# aroB, 3-dehydroquinate synthase in Bacillus subtilis

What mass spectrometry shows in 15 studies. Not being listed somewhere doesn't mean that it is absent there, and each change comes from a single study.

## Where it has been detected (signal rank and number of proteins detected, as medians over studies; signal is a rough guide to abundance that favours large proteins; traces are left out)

pellicle biofilm	#300 of 2500 (1 study)
cultured cells	#570 of 1600 (9 studies, middle half 300 to 740)
spores and germinating cells	#670 of 1500 (1 study)
spores	#700 of 1500 (2 studies, 530 to 860)

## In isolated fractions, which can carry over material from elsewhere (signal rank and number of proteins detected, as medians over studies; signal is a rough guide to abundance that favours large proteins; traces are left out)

cultured cells, cytosol	#310 of 1100 (1 study)

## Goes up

subtilin-induced IsaA production (2 h) vs non-induced [cytosolic fraction of Bacillus subtilis 168 carrying pRAG3::isaA grown in LB medium]: quantified only in IsaA induced (n=3)

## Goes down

ymcA deletion vs wild type, late exponential phase [Bacillus subtilis 168 cells grown in LB]: 1.7x (n=4)